LMO2 (Rhombotin-2), Homo sapiens

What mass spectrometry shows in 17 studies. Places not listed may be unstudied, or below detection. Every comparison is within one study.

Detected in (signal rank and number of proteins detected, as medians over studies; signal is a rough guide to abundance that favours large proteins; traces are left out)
hematopoietic stem cells  no. 2300 of 3500 (1 study)
peripheral blood leukocytes  no. 2500 of 4100 (1 study)
MOLM-13 cells  no. 2500 of 3800 (1 study)
HL-60 cells  no. 2600 of 3800 (1 study)
H460 cells  no. 4200 of 6500 (1 study)
UT-7 cells  no. 4000 of 5900 (1 study)
TEX cells  no. 4300 of 6800 (1 study)
K562 cells  no. 4400 of 7000 (6 studies, 1800 to 5200)
U937 cells  no. 4700 of 7300 (1 study)
mobilized peripheral blood CD34+ cells  no. 5200 of 8300 (1 study)
leukemic stem/progenitor cells  no. 5100 of 7800 (1 study)
MEG-01 cells  no. 5100 of 7400 (1 study)

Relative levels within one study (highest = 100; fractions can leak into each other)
MHH-CALL-4 cells 100, P12-ICHIKAWA cells 89, TMD5 cells 88, COG-LL-355h cells 87, down to RPMI-8402 cells 11

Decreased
FACS-sorted erythroid cells from in vitro differentiation of human CD34+ hematopoietic stem and progenitor cells; orthochromatic stage vs polychromatophilic stage: 1.9× (n=4)

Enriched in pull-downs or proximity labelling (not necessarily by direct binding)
anti-GFP pull-downs from nuclear extracts of human K562 cells; GFP-LSD1 pull-down vs control pull-down: 8.3× (n=3)